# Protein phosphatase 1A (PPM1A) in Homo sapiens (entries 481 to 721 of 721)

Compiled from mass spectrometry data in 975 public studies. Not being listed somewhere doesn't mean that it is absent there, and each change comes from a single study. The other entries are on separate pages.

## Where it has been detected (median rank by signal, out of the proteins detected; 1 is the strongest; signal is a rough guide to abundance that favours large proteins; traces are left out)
  SNU-423 cells	no. 3100 of 6600 (1 study)
  skin tumor	no. 3100 of 6500 (1 study)
  imBMEP-A cells	no. 2300 of 3500 (1 study)
  gastric cancer cell lines	no. 3300 of 7500 (1 study)
  MCF7-TR cells	no. 2100 of 3100 (1 study)
  A431 cells	no. 3400 of 7900 (3 studies, 2400 to 4600)
  HUVEC	no. 3100 of 6500 (5 studies, 2300 to 4100)
  HSB-2 cells	no. 2200 of 3300 (1 study)
  OKF6/TERT1 cells	no. 2500 of 4100 (1 study)
  Ewing sarcoma xenograft tumors (Homo sapiens with Mus musculus)	no. 2900 of 5600 (1 study)
  Calu-3 cells	no. 3300 of 7400 (2 studies, 3200 to 3400)
  MOLT-16 cells	no. 2200 of 3400 (1 study)
  SCC61 cells	no. 2200 of 3300 (1 study)
  ovarian clear cell carcinoma cells	no. 3000 of 6100 (1 study)
  IMR-90 cells	no. 3400 of 7500 (1 study)
  DKFZ-BT40 cells	no. 2900 of 5600 (1 study)
  olfactory mucosa	no. 2300 of 3300 (1 study)
  umbilical vein endothelial cells	no. 3100 of 6200 (2 studies, 2700 to 3500)
  NCI-H660 cells	no. 3800 of 9500 (1 study)
  N/TERT keratinocytes	no. 2700 of 4700 (1 study)
  brain endothelial cells	no. 3600 of 8500 (1 study)
  fibroblasts	no. 3200 of 6800 (5 studies, 2400 to 4900)
  OVCAR-3 cells	no. 3700 of 8700 (2 studies, 2200 to 5100)
  SW480 and SW620 cells	no. 2400 of 3700 (1 study)
  dermal fibroblasts	no. 3000 of 5800 (6 studies, 2200 to 3800)
  HepAD38 cells	no. 2600 of 4400 (1 study)
  hCMEC/D3 cells	no. 2900 of 5500 (2 studies, 1700 to 4200)
  CD4+ T cells	no. 3500 of 7700 (2 studies, 2000 to 5000)
  dermal microvascular endothelial cells	no. 3300 of 6700 (2 studies, 2800 to 3700)
  MDA-MB-231-LM2 cells	no. 3000 of 5600 (1 study)
  retinal pigment epithelium	no. 3400 of 7100 (1 study)
  tumor pericytes	no. 3000 of 5600 (1 study)
  cardiac fibroblasts	no. 2500 of 3900 (1 study)
  HK-2 cells (Homo sapiens with Severe acute respiratory syndrome coronavirus 2)	no. 2600 of 4300 (1 study)
  U-937 cells	no. 3200 of 6400 (3 studies, 2500 to 4500)
  NT2-D1 cells	no. 2800 of 5000 (1 study)
  A375 cells	no. 3100 of 6100 (11 studies, middle half 2900 to 3600)
  RCC4 cells	no. 3200 of 6300 (1 study)
  pericytes	no. 3200 of 6500 (1 study)
  iPSC-derived cardiomyocyte differentiation culture	no. 2700 of 4400 (1 study)
  jejunal enteroids	no. 3300 of 6700 (1 study)
  NCI-H292 cells	no. 3100 of 6000 (1 study)
  AGS cells	no. 2900 of 5300 (3 studies, 2200 to 3100)
  myoblasts	no. 2300 of 3400 (1 study)
  NIH:OVCAR-3 cells	no. 2800 of 4900 (1 study)
  coronary artery endothelial cells	no. 2800 of 4800 (2 studies, 2400 to 3200)
  U1 cells (Homo sapiens with Human immunodeficiency virus 1)	no. 3200 of 6400 (1 study)
  head and neck squamous cell carcinoma tumor	no. 3900 of 9200 (1 study)
  Caco-2 cells	no. 3100 of 6000 (4 studies, 2500 to 3600)
  cultured breast cell line	no. 3400 of 6900 (1 study)
  AsPC-1 cells	no. 3300 of 6700 (1 study)
  HFFF-TERT fibroblasts	no. 3400 of 6900 (2 studies, 3300 to 3500)
  HPNE cells	no. 2900 of 4900 (1 study)
  dermal lymphatic endothelial cells	no. 2800 of 4600 (1 study)
  KGN cells	no. 2800 of 4600 (2 studies, 2600 to 2900)
  dental pulp stem cells	no. 2700 of 4400 (1 study)
  HFFF-TERT fibroblasts (Homo sapiens with Vaccinia virus)	no. 3500 of 6900 (2 studies, 3300 to 3600)
  ovarian carcinoma	no. 2800 of 4400 (1 study)
  Huh7 cells (Homo sapiens with Severe acute respiratory syndrome coronavirus 2)	no. 3200 of 5900 (2 studies, 2900 to 3400)
  H1299 cells	no. 3600 of 7500 (2 studies, 3400 to 3800)
  1BR3-hTERT cells	no. 3600 of 7400 (1 study)
  SKOV3-IP1 cells	no. 3300 of 6300 (1 study)
  NALM-6 cells	no. 3800 of 8100 (1 study)
  RPE1 cells	no. 3000 of 5100 (2 studies, 2900 to 3100)
  limbal epithelial stem cells	no. 2700 of 4100 (1 study)
  VL-17A cells	no. 3300 of 6100 (1 study)
  451Lu cells	no. 2600 of 4000 (1 study)
  patient-derived glioblastoma cells	no. 2700 of 4100 (1 study)
  A-498 cells	no. 3600 of 7400 (1 study)
  H4 cells	no. 3000 of 5100 (1 study)
  keratinocytes	no. 2700 of 4000 (3 studies, 1700 to 2800)
  Caco-2 cells (Homo sapiens with Severe acute respiratory syndrome coronavirus 2)	no. 3000 of 5100 (4 studies, 2700 to 3700)
  skull bone marrow	no. 2800 of 4300 (1 study)
  SK-MEL-239 cells	no. 2900 of 4700 (1 study)
  Hep3B2.1-7 cells	no. 3500 of 6600 (1 study)
  MIA PaCa-2 cells	no. 3300 of 6100 (7 studies, 2900 to 4700)
  CD4+CCR6+ T cells	no. 3000 of 5000 (1 study)
  esophagus	no. 3300 of 5900 (2 studies, 3200 to 3400)
  endometrium	no. 2700 of 4000 (1 study)
  HaCaT cells (Homo sapiens with Human alphaherpesvirus 1)	no. 3200 of 5800 (1 study)
  CD8+ CAR-T cells	no. 3500 of 6400 (1 study)
  EA.hy926 cells	no. 3900 of 7900 (2 studies, 2500 to 5200)
  CD4+ CAR-T cells	no. 3100 of 5100 (1 study)
  EGI-1 cells	no. 3300 of 5800 (1 study)
  SEM cells	no. 4000 of 8100 (1 study)
  cervical squamous cell carcinoma cells	no. 3500 of 6300 (1 study)
  cholangiocytes	no. 3800 of 7500 (1 study)
  HEK293A cells	no. 3000 of 4400 (1 study)
  HEL cells	no. 3300 of 5500 (1 study)
  RPMI-8226 cells	no. 3500 of 6200 (2 studies, 3200 to 3900)
  HFFF-TERT fibroblasts (Homo sapiens with Human betaherpesvirus 5)	no. 3700 of 7000 (2 studies, 3600 to 3900)
  iPSC-derived cardiac cells	no. 3700 of 6800 (1 study)
  pluripotent stem cells	no. 3400 of 5600 (1 study)
  enteroids	no. 3600 of 6300 (1 study)
  Flp-In 293 cells	no. 4000 of 7700 (1 study)
  T-REx-293 cells	no. 3800 of 7100 (2 studies, 3300 to 4300)
  valve interstitial cells	no. 4000 of 7600 (1 study)
  KM12 cells	no. 3400 of 5500 (2 studies, 2100 to 4700)
  Huh7 xenograft tumor (Homo sapiens with Mus musculus)	no. 3000 of 4400 (1 study)
  CaOV3 cells	no. 3300 of 5000 (1 study)
  brain microvascular endothelial cells	no. 3300 of 5300 (3 studies, 2800 to 4800)
  A549-ACE2 cells	no. 3500 of 5700 (3 studies, 2200 to 4000)
  dentate gyrus	no. 3200 of 4900 (1 study)
  OE33 cells	no. 3400 of 5500 (1 study)
  H9 embryonic stem cells	no. 3100 of 4600 (1 study)
  HEK293 Flp-In cells	no. 4300 of 8400 (1 study)
  iPSC-derived endothelial cells	no. 3900 of 6700 (1 study)
  astrocytes (Homo sapiens with Severe acute respiratory syndrome coronavirus 2)	no. 3500 of 5600 (1 study)
  HMC3 cells	no. 4300 of 8100 (2 studies, 3300 to 5300)
  A549-ACE2 cells (Homo sapiens with Severe acute respiratory syndrome coronavirus 2)	no. 3600 of 5700 (3 studies, 2000 to 3800)
  MelJuSo cells	no. 3900 of 6700 (1 study)
  peripheral blood AML blasts	no. 3600 of 5500 (1 study)
  fibroblasts (Homo sapiens with Human betaherpesvirus 5)	no. 4000 of 6900 (1 study)
  pancreatic cancer cells	no. 4000 of 7000 (2 studies, 3500 to 4600)
  astrocytes (Homo sapiens with Human immunodeficiency virus 1 with Severe acute respiratory syndrome coronavirus 2)	no. 3600 of 5600 (1 study)
  KURAMOCHI cells	no. 3400 of 5100 (1 study)
  MD55A3 cells	no. 4200 of 7700 (1 study)
  Huh7 cells (Homo sapiens with SARS coronavirus)	no. 3900 of 6500 (1 study)
  AML blasts	no. 3700 of 5800 (2 studies, 3100 to 4400)
  OV81.2 cells	no. 4100 of 7200 (1 study)
  intestinal epithelial cell monolayers	no. 3600 of 5500 (1 study)
  IGROV1 cells	no. 3600 of 5200 (1 study)
  Flp-In T-REx 293 cells	no. 4600 of 8300 (1 study)
  LM3 cells	no. 3700 of 5300 (1 study)
  thoracic aorta	no. 4200 of 6800 (1 study)
  hepatic stellate cells	no. 4100 of 6400 (1 study)
  GP2d cells	no. 4000 of 6200 (1 study)
  fibroblasts (Homo sapiens with human cytomegalovirus)	no. 4100 of 6600 (1 study)
  TIG-3 cells	no. 4200 of 6700 (1 study)
  proximal tubular epithelial cells	no. 4100 of 6400 (1 study)
  HUVEC-CS cells	no. 4000 of 5900 (1 study)
  SU.86.86 cells	no. 4700 of 7900 (1 study)
  LPS141 cells	no. 4400 of 6600 (1 study)
  hippocampal graft (Homo sapiens with Mus musculus)	no. 4900 of 7600 (1 study)
  KYSE-270 cells	no. 5100 of 8300 (1 study)
  liver sinusoidal endothelial cells	no. 4700 of 6800 (1 study)
  iPSC-derived astrocytes (Homo sapiens with JC polyomavirus)	no. 5100 of 7600 (1 study)
  fibroblasts (Homo sapiens with Murine respirovirus)	no. 5100 of 7300 (1 study)

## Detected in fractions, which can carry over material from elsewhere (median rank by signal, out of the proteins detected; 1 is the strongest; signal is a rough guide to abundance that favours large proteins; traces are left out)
  seminal plasma, extracellular vesicles	no. 410 of 2200 (1 study)
  P493-6 cells, membranes	no. 530 of 2700 (1 study)
  cerebral cortex, synaptoneurosomes	no. 1000 of 5400 (1 study)
  white matter, extracellular vesicles	no. 850 of 3500 (1 study)
  retina, lysis buffer extract	no. 990 of 4400 (1 study)
  fibroblasts, cytosol	no. 1200 of 6100 (1 study)
  fibroblasts, cytosol (Homo sapiens with Murine respirovirus)	no. 1200 of 5900 (1 study)
  angular gyrus, sarkosyl-insoluble fraction	no. 1000 of 4000 (1 study)
  MDA-MB-231 cells, cytosol	no. 1200 of 4200 (1 study)
  Jurkat cells, extracellular vesicles	no. 1300 of 4600 (1 study)

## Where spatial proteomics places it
  cytosol	U2OS cells, HEK293 cells, SGBS adipocytes, SGBS preadipocytes, iPSC-CMs, CFBE41o- cells, A549 cells

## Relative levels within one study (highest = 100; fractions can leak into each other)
  haematopoietic and lymphoid cancer cell lines 100, prostate cancer cell lines 69, autonomic ganglia cancer cell lines 60, bone cancer cell lines 58, down to biliary tract cancer cell lines 20
  MCF7 cells 100, SK-BR-3 cells 91, LCC2 cells 86, HCC70 cells 69, down to HCC1937 cells 48
  KG-1a cells 100, SD-1 cells 85, SET-2 cells 81, ME-1 cells 79, down to U-937 cells 38
  SK-MEL-1 cells 100, SK-MEL-3 cells 75, SH-4 cells 71, G-361 cells 65, down to RPMI-7951 cells 36
  TT cells 100, COR-L24 cells 69, SU.86.86 cells 16, KYSE-270 cells 14
  Jurkat cells 100, SK-N-AS cells 71, CAL-33 cells 47, HEK293T cells 41
  U2OS cells 100, RPE1 cells 57, HEK293T cells 48, HCT116 cells 44
  HuH-1 cells 100, Huh7 cells 78, SNU-182 cells 74, SNU-387 cells 68, down to HLE cells 39
  MCF7 cells 100, NCI-H1975 cells 84, Jurkat cells 80, SK-MEL-147 cells 63, down to A431 cells 30
  HPAC cells 100, Panc 10.05 cells 99, SW1990 cells 69, PANC-1 cells 50, down to MIA PaCa-2 cells 44
  HuH-1 cells 100, Huh7 cells 77, SNU-182 cells 74, SNU-387 cells 67, down to HLE cells 39
  fractions of neural stem cells: cytosol 100, whole 91, nucleus 27
  fractions of HEK293T cells: whole 100, microsomes 61, REEP5-positive ER membrane vesicles 52

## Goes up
  PeS-9 (4 µM, 48 h) vs DMSO vehicle, in human 22Rv1 prostate cancer cells: 1.6-fold (n=3)
  actinomycin D + nutlin-3a vs untreated, in human A549 lung carcinoma cells (lysate): 1.7-fold (n=3)
  day 43 vs day 0 of differentiation, in human cerebral organoids derived from stem cells: 1.3-fold (n=4)
  day 70 vs day 0 of differentiation, in human cerebral organoids derived from stem cells: 1.6-fold (n=4)
  day 120 vs day 0 of differentiation, in human cerebral organoids derived from stem cells: 1.5-fold (n=4)
  cortical organoids (IDMA medium) vs undifferentiated iPSCs, in 10-week cortical organoids differentiated from human induced pluripotent stem cells vs human induced pluripotent stem cells (UCLiOO017-A-1 line): 3.4-fold (n=3)
  cortical organoids (BrainPhys medium) vs undifferentiated iPSCs, in 10-week cortical organoids differentiated from human induced pluripotent stem cells vs human induced pluripotent stem cells (UCLiOO017-A-1 line): 2.3-fold (n=3)
  14 days of differentiation (PBS) vs undifferentiated, in human neural stem cells differentiated in culture for 14 days vs human neural stem cells in culture: 1.7-fold (n=3)
  14 days on 2D polystyrene vs day 0, in CD34-positive hematopoietic stem cells from mobilized peripheral blood of healthy donors, expanded in vitro: 1.5-fold (n=4)
  HNF4A DNA-binding domain deletion vs wild type, at day 9, in hepatic progenitor cells (day 9 of differentiation) derived from human embryonic stem cells: 2.1-fold (n=4)
  miR-940 overexpression vs control pre-miR transfection, in human HT-1080 fibrosarcoma cells: 2-fold (n=4)
  serum starvation (0.01% FBS, 1 day) vs complete medium, in proliferative early-passage human IMR90 lung fibroblasts: 1.5-fold (n=3)
  Ngn2-induced neurons (18 days) vs hiPSCs, in human hiPSC-derived Ngn2-induced neurons vs human hiPSCs: 2-fold (n=2)
  day 6 vs day 0 of neuronal differentiation, in H9 human embryonic stem cells differentiating into induced neurons by NGN2 induction: 1.3-fold (n=2)
  day 8 vs day 0 of neuronal differentiation, in H9 human embryonic stem cells differentiating into induced neurons by NGN2 induction: 1.4-fold (n=2)
  day 10 vs day 0 of neuronal differentiation, in H9 human embryonic stem cells differentiating into induced neurons by NGN2 induction: 1.6-fold (n=2)
  day 12 vs day 0 of neuronal differentiation, in H9 human embryonic stem cells differentiating into induced neurons by NGN2 induction: 1.6-fold (n=2)
  9 days of differentiation vs undifferentiated iPSCs, in human iPSC-derived NGN2-induced glial-free excitatory neurons (igNeurons) differentiated from iPSCs: 2.9-fold (n=3)
  day 40 neurons vs undifferentiated iPSCs, in human iPSC-derived NGN2-induced glial-free excitatory neurons (igNeurons) differentiated from iPSCs: 4-fold (n=3)
  day 7 of neuronal induction vs undifferentiated iPSCs, in human iPSC-derived cells carrying doxycycline-inducible NGN2, cultured feeder-free: 2.1-fold (n=3)
  day 14 of neuronal induction vs undifferentiated iPSCs, in human iPSC-derived cells carrying doxycycline-inducible NGN2, cultured feeder-free: 2-fold (n=3)
  day 60 vs day 5 of maturation, wild type, in human iPSC-derived cardiomyocytes: 3.7-fold (n=3)
  day 10 of neuronal differentiation vs undifferentiated iPSCs, in human KOLF2.1J iPSCs differentiated into neurons in culture: 2-fold (n=5)
  day 14 of neuronal differentiation vs undifferentiated iPSCs, in human KOLF2.1J iPSCs differentiated into neurons in culture: 2.2-fold (n=5)
  day 21 of neuronal differentiation vs undifferentiated iPSCs, in human KOLF2.1J iPSCs differentiated into neurons in culture: 2.7-fold (n=5)
  day 28 of neuronal differentiation vs undifferentiated iPSCs, in human KOLF2.1J iPSCs differentiated into neurons in culture: 2.9-fold (n=5)
  apical-out suspension culture vs Matrigel culture, both in differentiation medium for 6 days, in human jejunal enteroids derived from adult stem cells: 1.9-fold (n=4)
  differentiation day 4 (96 h) vs proliferating myoblasts (day -1), in immortalized human KM155C25 skeletal muscle satellite cells: 1.4-fold (n=3)
  LNCaP prostate cancer cells vs benign RWPE-1 cells, both in MEM, in human LNCaP prostate cancer cells vs human RWPE-1 benign prostate epithelial cells: 3.4-fold (n=3)
  10 nM R1881 vs ethanol vehicle, in human LNCaP cells grown in charcoal-stripped serum medium: 5.4-fold (n=3)
  day 15 of differentiation vs day 0, wild type, in human LUHMES cells differentiated towards neurons in culture: 2.6-fold (n=3)
  STARD7 shRNA knockdown vs control shRNA, in human MCF7 breast cancer cells: 1.6-fold (n=3)
  long-term estrogen-deprived (LTED) cells in their own estrogen-free medium vs parental cells in normal medium, in human MCF7 breast cancer cells: 1.5-fold (n=3)
  MDA-MB-231 triple-negative breast cancer cells vs non-tumorigenic MCF-10A cells, in human MDA-MB-231 breast cancer cells vs human MCF-10A breast epithelial cells: 1.7-fold (n=9)
  PC3 prostate cancer cells vs benign RWPE-1 cells, both in MEM, in human PC3 prostate cancer cells vs human RWPE-1 benign prostate epithelial cells: 2.1-fold (n=3)
  2 days after wounding vs 1 day after wounding, in full-thickness skin biopsies from leg wounds of healthy older adults: 1.5-fold (n=14)
  7 days after wounding vs 1 day after wounding, in full-thickness skin biopsies from leg wounds of healthy older adults: 1.3-fold (n=14)
  4 days vs 0 min of differentiation, in human pluripotent stem cells differentiating into cerebral organoids: 1.4-fold (n=4)
  8 days vs 0 min of differentiation, in human pluripotent stem cells differentiating into cerebral organoids: 1.5-fold (n=4)

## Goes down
  EBV infection (4 days) vs uninfected, in primary B cells isolated from human peripheral blood and cultured: 1.3-fold (n=3)
  COVID-19 patients vs healthy controls, in high-abundance-protein-depleted serum from adult humans: 1.5-fold (n=7)
  adipogenic differentiation (14 days) vs undifferentiated, in human bone marrow-derived mesenchymal stromal cells expanded in culture: 4-fold (n=5)
  cPDS vs untreated, in human HEK293T cells: 1.5-fold (n=5)
  5 µM chlordecone vs DMSO vehicle (24 h), in differentiated human HepaRG cells: 1.6-fold (n=3)
  day 4 of differentiation vs day 0 iPSCs, in human Ff-I01 iPSCs differentiated into hepatocyte-like cells in 2D culture: 1.4-fold (n=2)
  day 7 of differentiation vs day 0 iPSCs, in human Ff-I01 iPSCs differentiated into hepatocyte-like cells in 2D culture: 2.3-fold (n=3)
  day 9 of differentiation vs day 0 iPSCs, in human Ff-I01 iPSCs differentiated into hepatocyte-like cells in 2D culture: 2.2-fold (n=3)
  day 11 of differentiation vs day 0 iPSCs, in human Ff-I01 iPSCs differentiated into hepatocyte-like cells in 2D culture: 2.7-fold (n=3); this study has 3 more such comparisons
  chronic BRAF-inhibitor resistant vs parental, both DMSO-treated, in human K029A melanoma cells: 1.7-fold (n=3)
  hepatocellular carcinoma tumor vs adjacent non-tumor tissue, in liver tissue from patients with hepatocellular carcinoma: 1.7-fold (n=124)
  hepatocellular carcinoma tumor vs adjacent non-tumorous liver, in immune cell-depleted cell pellets (tumor, hepatocyte and stromal cells) from liver tissue of patients with hepatocellular carcinoma: 2.3-fold (n=29)
  bicalutamide-resistant vs parental, in human LNCaP prostate cancer cells grown as 3D organoids in matrix: 1.6-fold (n=4)
  apalutamide-resistant vs parental, in human LNCaP prostate cancer cells grown as 3D organoids in matrix: 1.9-fold (n=4)
  ruxolitinib vs untreated, both in hypoxia (1% O2), in mitochondria isolated from human MCF-7 cells: 2.2-fold
  500 nM brequinar (7 days) vs DMSO, in human PaTu-8902 pancreatic cancer cells: 1.7-fold (n=3)
  palbociclib alone (enlarged) vs palbociclib plus Torin1 for 6 days, in human RPE1 cells arrested in G1 with palbociclib: 1.3-fold (n=3)
  enlarged cells vs contact-inhibited cells, both in palbociclib for 6 days, in human RPE1 cells arrested in G1 with palbociclib: 1.4-fold (n=3)
  MVA infection with cytosine arabinoside (12 h) vs mock-infected (12 h), in PMA-differentiated human THP-1 macrophages: 1.4-fold (n=2)

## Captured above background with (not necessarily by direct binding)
  FLAG-POLR3B R103H pull-down vs empty FLAG vector, 11 h, in anti-FLAG pull-downs from human HEK293 cells transfected with FLAG-tagged constructs: 2.1-fold (n=3)
  inactive ARL5A (T30N) bait vs BioID2 alone, in NeutrAvidin pull-downs of biotinylated proteins from human HEK293T cells expressing mitochondria-targeted BioID2 fusions: 3-fold (n=3)
  TLR7 probe vs IgG control, in streptavidin pull-downs of cell-surface proximity-labelled human MEL562 melanoma cells: quantified only in TLR7 probe (n=3)
  anti-BCOR pull-down vs rabbit IgG, DMSO-treated cells, in RIME pull-downs from human OCI-Ly7 lymphoma cells: quantified only in BCOR DMSO (n=4)

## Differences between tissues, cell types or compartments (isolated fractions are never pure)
  primary adipocytes vs stromal vascular fraction, in Homo sapiens: 1.7-fold higher (n=7)
  nucleus vs cytosol, resting cells, in Homo sapiens CD4+ T cells: 3.5-fold lower (n=3)
  membrane/organelle fraction vs cytosol, resting cells, in Homo sapiens CD4+ T cells: 2.8-fold lower (n=3)
  isolated cerebral vessels vs bulk cortical tissue, in cortical brain tissue of healthy adult humans: 9.4-fold lower (n=4)
  epithelium overlying fibroblastic foci vs IPF alveoli, in laser-capture microdissected formalin-fixed lung tissue from humans: 1.8-fold higher (n=11)
  microsomes vs cell lysate, in human HEK293T cells expressing cleavable epitope-tagged REEP5: 1.6-fold lower (n=3)
  hepatic stellate cells vs hepatocytes, in Homo sapiens: 5.8-fold lower (n=3)
  neurites vs somata, wild-type ZNF804A, in Homo sapiens iPSC-derived cortical neurons: 1.8-fold higher (n=5)
  liver sinusoidal endothelial cells vs hepatocytes, in Homo sapiens: 4.6-fold lower (n=3)
  nucleus vs whole cell input, in human neural stem cells: 3.1-fold lower (n=4)
  nucleus vs cytosol, in human neural stem cells: 3.4-fold lower (n=4)
  hSYN1::dTomato+ neurons vs SOX2::EGFP+ progenitors at day 40, in Homo sapiens: 1.6-fold higher (n=3)
  hSYN1::dTomato+ neurons vs SOX2::EGFP+ progenitors at day 60, in Homo sapiens: 1.4-fold higher (n=3)
  ductal organoids vs exocrine tissue, in Homo sapiens: 3.1-fold lower (n=2)
  PC3 vs 22RV1 cells, both vehicle controls in full medium, in Homo sapiens: 3.3-fold higher (n=2)
  fast-twitch vs slow-twitch fibers, before training, in Homo sapiens skeletal muscle fibers: 1.5-fold higher (n=5)
  whole adipose tissue vs stromal vascular fraction, in Homo sapiens: 1.6-fold higher (n=7)